**TUBA4A – Tubulin alpha-4A chain, Homo sapiens (entries 1 to 294 of 1177)**

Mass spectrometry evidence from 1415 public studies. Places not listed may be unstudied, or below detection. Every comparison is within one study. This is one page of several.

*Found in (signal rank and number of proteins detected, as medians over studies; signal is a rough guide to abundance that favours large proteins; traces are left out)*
- occipital cortex	#1 of 3800 (1 study)
- temporal lobe	#2 of 3800 (1 study)
- NBL-S cells	#4 of 3900 (1 study)
- NLF cells	#5 of 3600 (1 study)
- OPM-2 cells	#8 of 8100 (1 study)
- Merkel cell carcinoma xenograft tumor (Homo sapiens with Mus musculus)	#10 of 11000 (1 study)
- LP-1 cells	#9 of 8100 (1 study)
- temporal cortex	#7 of 4800 (2 studies, 3 to 11)
- LGG275 astrocytoma cells	#8 of 5300 (1 study)
- medulla oblongata	#6 of 2900 (1 study)
- dentate gyrus	#8 of 4900 (1 study)
- parietal cortex	#7 of 3700 (1 study)
- iPSC-derived cardiomyocyte differentiation culture	#8 of 4400 (1 study)
- HMy2.C1R cells	#13 of 7700 (1 study)
- HEL cells	#12 of 5500 (1 study)
- transplanted colon organoids	#12 of 4700 (1 study)
- BJ fibroblasts	#9 of 2500 (1 study)
- HD-MB03 cells	#12 of 4300 (2 studies)
- Mast97 cells	#18 of 8700 (1 study)
- endometrium	#16 of 4000 (1 study)
- colon goblet cells	#21 of 6800 (1 study)
- MAST109 cells	#24 of 8700 (1 study)
- amygdala	#11 of 1700 (1 study)
- middle temporal gyrus	#18 of 3200 (1 study)
- iPSC-derived midbrain progenitor cells	#26 of 6700 (1 study)
- CA1 region of hippocampus	#24 of 5300 (1 study)
- entorhinal cortex	#23 of 4800 (1 study)
- patient-derived tumoroids	#27 of 6600 (1 study)
- KCNR cells	#31 of 8700 (1 study)
- sensorimotor cortex	#19 of 3200 (1 study)
- Purkinje cells	#20 of 3400 (1 study)
- frontal cortex	#21 of 3500 (6 studies, 3 to 160)
- oral squamous cell carcinoma	#25 of 4600 (1 study)
- brain parenchyma	#9 of 570 (1 study)
- Ramos cells	#26 of 4500 (5 studies, 6 to 520)
- Flp-In 293 cells	#35 of 7700 (1 study)
- cerebral cortex	#30 of 5500 (5 studies, 5 to 250)
- blood platelets	#22 of 2600 (4 studies, 8 to 80)
- brain	#27 of 3800 (7 studies, 2 to 180)
- platelets	#26 of 3100 (7 studies, 11 to 360)
- olfactory mucosa	#27 of 3300 (1 study)
- brain organoids (Homo sapiens with Oropouche virus)	#34 of 5200 (1 study)
- medulloblastoma tumor	#43 of 8300 (1 study)
- C-33 A cells	#18 of 1400 (1 study)
- brainstem	#32 of 4000 (1 study)
- intrahepatic cholangiocarcinoma cell lines	#29 of 2700 (1 study)
- MCF7-TR cells	#32 of 3100 (1 study)
- perirhinal cortex	#42 of 4900 (1 study)
- SiHa cells	#23 of 1400 (1 study)
- BLM cells	#56 of 7700 (1 study)
- naive pluripotent stem cells	#43 of 4300 (1 study)
- CHP-212 cells	#29 of 1900 (1 study)
- white matter	#30 of 2000 (6 studies, 2 to 160)
- NCI-H2030 cells	#55 of 6500 (2 studies, 33 to 77)
- cholangiocytes	#60 of 7500 (1 study)
- hTERT-BJ-5ta fibroblasts	#34 of 2300 (1 study)
- LPS141 cells	#65 of 8200 (1 study)
- H441 cells	#63 of 7600 (3 studies, 50 to 74)
- NCI-H660 cells	#71 of 9500 (1 study)
- anterior lens capsule	#54 of 5500 (1 study)
- articular chondrocytes	#63 of 7200 (1 study)
- kidney organoids	#46 of 3500 (1 study)
- colon cancer cells	#65 of 6100 (1 study)
- SK-MEL-2 cells	#76 of 8000 (1 study)
- trigeminal ganglion	#41 of 2300 (1 study)
- brain capillary	#17 of 390 (1 study)
- epidermis of skin equivalent	#53 of 3700 (1 study)
- CD3+ T cells	#50 of 3100 (1 study)
- hippocampus	#58 of 4100 (4 studies, 28 to 93)
- skin organoid epidermis	#76 of 7100 (1 study)
- ovary	#54 of 3600 (2 studies, 36 to 73)
- interventricular septum	#69 of 5400 (1 study)
- cardiac microtissue	#54 of 3300 (1 study)
- appendix	#43 of 2000 (1 study)
- cerebellum	#59 of 3700 (5 studies, 9 to 260)
- SK-MEL-147 cells	#88 of 8000 (1 study)
- prostate	#56 of 2500 (4 studies, 16 to 740)
- adrenal gland	#91 of 6300 (3 studies, 38 to 370)
- OV81.2 cells	#98 of 7200 (1 study)
- WaGa cells (Homo sapiens with Merkel cell polyomavirus)	#75 of 4200 (1 study)
- cultured breast cell line	#97 of 6900 (1 study)
- KM12C cells	#97 of 6800 (1 study)
- KM12SM cells	#98 of 6700 (1 study)
- RPMI-8226 cells	#84 of 4900 (3 studies, 24 to 1100)
- sonicate fluid	#64 of 2700 (1 study)
- DU145 cells	#100 of 6200 (2 studies, 17 to 180)
- HPNE cells	#66 of 2600 (2 studies, 25 to 110)
- vertebra	#100 of 5700 (1 study)
- SEM cells	#120 of 8100 (1 study)
- germinal vesicle oocytes	#110 of 6000 (1 study)
- meibomian gland carcinoma cells	#87 of 3800 (1 study)
- cerebral arteries	#30 of 430 (1 study)
- substantia nigra	#82 of 3200 (4 studies, 7 to 200)
- gingival crevicular fluid (Homo sapiens with microbial community)	#73 of 2500 (1 study)
- stratum corneum	#90 of 3500 (1 study)
- SW1463 cells	#140 of 8600 (1 study)
- thyroid	#67 of 1900 (3 studies, 31 to 97)
- type 2 skeletal muscle fibers	#67 of 1900 (1 study)
- peripheral blood mononuclear cells	#120 of 5900 (5 studies, 12 to 1000)
- epidermal keratinocytes	#91 of 2900 (3 studies, 32 to 970)
- type 1 skeletal muscle fibers	#73 of 1900 (1 study)
- OVCAR-3 cells	#150 of 7300 (3 studies, 100 to 580)
- lung fibroblasts on scaffold	#34 of 390 (1 study)
- olfactory bulb	#95 of 3000 (2 studies, 57 to 130)
- T cells	#110 of 3900 (6 studies, 16 to 610)
- lymph node	#78 of 2000 (1 study)
- breast tumor	#100 of 3200 (9 studies, middle half 51 to 800)
- HGEK-16 gingival keratinocytes (Homo sapiens with Aggregatibacter aphrophilus with Aggregatibacter actinomycetemcomitans)	#110 of 3300 (1 study)
- anus	#94 of 2600 (1 study)
- 2-cell embryo	#150 of 6100 (1 study)
- HGEK-16 gingival keratinocytes (Homo sapiens with Aggregatibacter aphrophilus)	#110 of 3300 (1 study)
- RCC4 cells	#160 of 6300 (1 study)
- HGEK-16 gingival keratinocytes (Homo sapiens with Aggregatibacter actinomycetemcomitans)	#120 of 3300 (1 study)
- placenta	#92 of 2000 (2 studies, 33 to 150)
- HGEK-16 gingival keratinocytes	#120 of 3100 (1 study)
- placenta barrier model	#180 of 7000 (1 study)
- skin mast cells	#120 of 2900 (1 study)
- high-grade glioma	#130 of 3500 (2 studies, 120 to 140)
- OECM-1 cells	#180 of 6700 (1 study)
- BE(2)-C cells	#170 of 5400 (2 studies, 17 to 330)
- colorectal adenoma	#170 of 5200 (2 studies, 79 to 260)
- CD8+ T cell clones	#130 of 2800 (1 study)
- H1299 cells	#210 of 7500 (2 studies, 65 to 360)
- amnion	#110 of 2100 (1 study)
- iPSC-derived macrophages	#170 of 4500 (2 studies, 140 to 200)
- CD8+ T cells	#120 of 2400 (4 studies, 8 to 290)
- seminal vesicle	#110 of 1800 (1 study)
- choroid plexus organoids	#200 of 6300 (1 study)
- ocular surface	#100 of 1600 (1 study)
- pancreatic cancer cells	#220 of 7000 (2 studies, 94 to 350)
- adipose tissue mast cells	#150 of 3000 (1 study)
- gingiva	#100 of 1400 (1 study)
- imBMEP-A cells	#170 of 3500 (1 study)
- mobilized peripheral blood CD34+ cells	#270 of 8300 (1 study)
- UMRC-2 cells	#150 of 2400 (1 study)
- blastocyst	#230 of 5800 (1 study)
- organotypic epidermis	#250 of 6700 (1 study)
- gastric cancer cell lines	#270 of 7500 (1 study)
- CHLA-266 cells	#160 of 2700 (1 study)
- leukemic stem/progenitor cells	#280 of 7800 (1 study)
- A549 cells (Homo sapiens with Simian adenovirus Y25 with Severe acute respiratory syndrome coronavirus 2)	#260 of 6400 (1 study)
- AC16 cells	#260 of 6500 (2 studies, 44 to 470)
- hematopoietic stem cells	#190 of 3500 (1 study)
- CD4+ T cells	#170 of 2700 (5 studies, 27 to 1400)
- PC-3 cells	#250 of 5800 (8 studies, middle half 77 to 1100)
- bone marrow stromal cells	#180 of 2800 (2 studies, 19 to 330)
- skeletal muscle fibers	#160 of 2200 (7 studies, 86 to 380)
- ReN-derived astrocytes	#160 of 2300 (1 study)
- glioma stem cells	#310 of 8500 (2 studies, 37 to 590)
- tear fluid	#170 of 2400 (7 studies, 110 to 730)
- epidermis	#130 of 1400 (6 studies, 41 to 600)
- retina	#220 of 4100 (2 studies, 16 to 420)
- myocardium	#180 of 2800 (1 study)
- skin tumor	#210 of 3500 (2 studies, 20 to 390)
- pelvis	#260 of 5400 (1 study)
- head and neck squamous cell carcinoma tumor	#340 of 9200 (1 study)
- alveolar type 2 epithelial cells	#180 of 2600 (1 study)
- colon organoids	#210 of 3300 (3 studies, 11 to 610)
- VL-17A cells	#280 of 6100 (1 study)
- vertebra bone marrow	#260 of 5400 (1 study)
- heart left ventricle	#230 of 4000 (4 studies, 120 to 1800)
- blood neutrophils	#230 of 3900 (8 studies, middle half 180 to 340)
- SaOS-2 cells	#270 of 5400 (2 studies, 240 to 300)
- skeletal muscle	#170 of 2100 (17 studies, middle half 150 to 320)
- PEO1 cells	#300 of 6300 (1 study)
- dorsolateral prefrontal cortex	#200 of 2800 (1 study)
- keratinocytes	#240 of 4100 (6 studies, 29 to 890)
- Huh1 cells	#290 of 5900 (2 studies, 35 to 550)
- mammary xenograft tumor (Homo sapiens with Mus musculus)	#350 of 8100 (1 study)
- low-grade serous ovarian carcinoma cell lines	#290 of 5500 (1 study)
- lung adenocarcinoma cells	#300 of 5600 (3 studies, 180 to 940)
- prostate cancer cells	#340 of 7100 (3 studies, 140 to 2500)
- COR-L24 cells	#370 of 8500 (1 study)
- HCT-15 cells	#310 of 5900 (2 studies, 12 to 600)
- MM.1S cells	#300 of 5400 (7 studies, 11 to 2100)
- 1321N1 cells	#430 of 11000 (1 study)
- HK-2 cells	#280 of 4600 (2 studies, 150 to 410)
- lymphoma cell lines	#400 of 9100 (1 study)
- EGI-1 cells	#320 of 5800 (1 study)
- semen	#150 of 1300 (2 studies, 49 to 250)
- gastric tumor tissue	#160 of 1500 (1 study)
- A549 cells (Homo sapiens with Influenza B virus)	#310 of 5300 (1 study)
- DKFZ-BT66 cells	#320 of 5700 (1 study)
- HEK293T cells	#340 of 6300 (21 studies, middle half 130 to 3100)
- motor cortex	#240 of 3000 (1 study)
- HMC3 cells	#390 of 8200 (1 study)
- limbal epithelial stem cells	#280 of 4100 (1 study)
- MO3.13 cells	#190 of 1800 (4 studies, 29 to 570)
- BPH1 cells	#180 of 1600 (1 study)
- pancreatic stellate cells	#290 of 4200 (1 study)
- LS180 cells	#460 of 11000 (1 study)
- HFFF-TERT fibroblasts (Homo sapiens with human cytomegalovirus)	#350 of 5800 (1 study)
- H292 cells	#190 of 1700 (1 study)
- exocrine pancreas parenchyma	#230 of 2500 (1 study)
- A549 cells	#360 of 6200 (31 studies, middle half 150 to 740)
- metastatic pancreatic ductal adenocarcinoma tumor	#380 of 7000 (1 study)
- left ventricle myocardium	#240 of 2700 (2 studies, 230 to 260)
- induced hepatocytes	#360 of 5900 (1 study)
- MDA-MB-231-LM2 cells	#350 of 5600 (1 study)
- pelvis bone marrow	#350 of 5500 (1 study)
- induced neurons	#380 of 6400 (5 studies, 5 to 3800)
- meninges	#250 of 2800 (2 studies, 210 to 290)
- tumor interstitial fluid	#180 of 1400 (2 studies, 100 to 260)
- ARPE-19 cells	#400 of 6600 (2 studies, 93 to 700)
- skull	#320 of 4200 (2 studies, 120 to 520)
- low-grade serous ovarian cancer cells	#290 of 3400 (1 study)
- conventional CD4+ T cells	#280 of 3000 (1 study)
- tumor-associated macrophages	#350 of 4700 (2 studies)
- H1975 cells	#280 of 3000 (1 study)
- heart	#250 of 2400 (6 studies, 160 to 440)
- T2 cells	#360 of 4700 (1 study)
- sputum	#250 of 2200 (2 studies, 210 to 280)
- white blood cells	#240 of 2100 (2 studies, 140 to 350)
- MKL-1 cells (Homo sapiens with Merkel cell polyomavirus)	#330 of 3900 (1 study)
- TT cells	#480 of 8100 (1 study)
- LNCaP cells	#380 of 5000 (8 studies, middle half 80 to 480)
- ileal surface epithelium	#180 of 1100 (1 study)
- SK-MEL-28 cells	#570 of 11000 (1 study)
- kidney tubules	#380 of 5000 (1 study)
- MCF10A cells	#320 of 3400 (11 studies, middle half 250 to 390)
- ileum	#330 of 3500 (1 study)
- bronchial epithelial cells (Homo sapiens with Severe acute respiratory syndrome-related coronavirus)	#410 of 5400 (1 study)
- iPSC-derived astrocytes (Homo sapiens with JC polyomavirus)	#490 of 7600 (1 study)
- SCaBER cells	#410 of 5400 (1 study)
- HepaRG cells	#270 of 2200 (3 studies, 180 to 430)
- OV231 cells	#480 of 7200 (1 study)
- neural progenitor cells	#380 of 4400 (2 studies, 57 to 700)
- bronchial epithelial cells	#350 of 3700 (3 studies, 210 to 640)
- left ventricle	#410 of 5000 (3 studies, 240 to 580)
- memory T cells	#430 of 5500 (1 study)
- HBEC3-KT cells	#400 of 4600 (1 study)
- gastric tumor tissue immune cells	#240 of 1600 (1 study)
- chronic lymphocytic leukemia cells	#370 of 3800 (3 studies, 350 to 560)
- SUM159PT cells	#450 of 5600 (6 studies, 300 to 1000)
- naive T cells	#450 of 5400 (1 study)
- right atrium	#440 of 5200 (2 studies, 130 to 750)
- iPSC-derived cardiomyocytes	#480 of 6100 (6 studies, 51 to 2400)
- regulatory T cells	#340 of 3100 (1 study)
- H4 neuroglioma cells	#360 of 3500 (1 study)
- skin	#310 of 2400 (14 studies, middle half 130 to 500)
- thrombus	#260 of 1800 (2 studies, 66 to 460)
- RPTEC/TERT1 cells	#360 of 3300 (2 studies, 260 to 460)
- kidney cortex	#350 of 3100 (3 studies, 240 to 850)
- bronchial epithelial cells (Homo sapiens with Severe acute respiratory syndrome coronavirus 2)	#460 of 5400 (1 study)
- HT-29 cells	#530 of 7100 (6 studies, 16 to 1500)
- glioblastoma tumor	#350 of 3100 (1 study)
- SiHa cells (Homo sapiens with Human papillomavirus type 16)	#400 of 3900 (1 study)
- right ventricle myocardium	#330 of 2600 (1 study)
- iPSC-derived neurons	#520 of 6600 (5 studies, 93 to 1500)
- glomeruli	#400 of 3800 (2 studies, 150 to 650)
- SW480 cells	#520 of 6500 (9 studies, middle half 180 to 660)
- Calu-3 cells (Homo sapiens with Severe acute respiratory syndrome coronavirus 2)	#560 of 7400 (4 studies, 73 to 1300)
- hair shaft	#140 of 440 (2 studies, 120 to 150)
- PeTa cells	#390 of 3700 (1 study)
- HT-1080 cells	#460 of 5000 (5 studies, 290 to 650)
- HPAF-II cells	#400 of 3800 (2 studies, 130 to 680)
- N/TERT keratinocytes	#460 of 4700 (1 study)
- CD4+CCR6+ T cells	#470 of 5000 (1 study)
- KGN cells	#430 of 4100 (3 studies, 47 to 2300)
- brainstem organoids	#370 of 3000 (1 study)
- Ishikawa cells	#500 of 5400 (2 studies, 250 to 740)
- ovarian carcinoma	#450 of 4400 (1 study)
- stem cell-derived cardiomyocyte aggregates	#430 of 4000 (1 study)
- infrarenal aorta	#340 of 2300 (1 study)
- C1R cells	#340 of 2200 (1 study)
- follicular fluid	#220 of 980 (1 study)
- exocrine pancreas	#540 of 5800 (2 studies, 43 to 1000)
- T-REx-293 cells	#690 of 8900 (1 study)
- OE19 cells	#420 of 3200 (1 study)
- cerebellar cortex	#280 of 1500 (1 study)
- monocytes	#400 of 2900 (4 studies, 20 to 600)
- AMO-1 cells	#460 of 3900 (2 studies, 17 to 910)
- SCC13 cells	#490 of 4400 (1 study)
- occipital artery	#480 of 4200 (1 study)
- neutrophils	#410 of 3100 (4 studies, 260 to 1300)
- liver microtissues	#270 of 1300 (1 study)
- SK-BR-3 cells	#560 of 5600 (3 studies, 53 to 1700)
- NCI-H838 cells	#430 of 3100 (1 study)
- Hs 766T cells	#380 of 2400 (2 studies, 350 to 400)
- naive B cells	#440 of 3300 (2 studies, 18 to 860)
- myotubes	#450 of 3500 (2 studies, 150 to 750)
- H460 cells	#530 of 4800 (2 studies, 300 to 770)
- jejunal enteroids	#640 of 6700 (1 study)
- Ewing sarcoma xenograft tumors (Homo sapiens with Mus musculus)	#580 of 5600 (1 study)
- LNCaP AI cells	#640 of 6700 (1 study)
- tumor	#620 of 6200 (1 study)
- MFM223 and MDA-MB-231 cells	#650 of 6900 (1 study)
- urinary bladder	#430 of 3100 (2 studies, 370 to 490)
- kidney	#430 of 3000 (9 studies, middle half 100 to 600)
- LUHMES cells	#550 of 4700 (2 studies, 3 to 1100)
- hepatocyte spheroids	#450 of 3200 (3 studies, 380 to 950)
- MIA PaCa-2 cells	#470 of 3500 (4 studies, 22 to 2600)
- HPDE cells	#400 of 2500 (1 study)
- BT-20 cells	#620 of 6000 (2 studies, 310 to 940)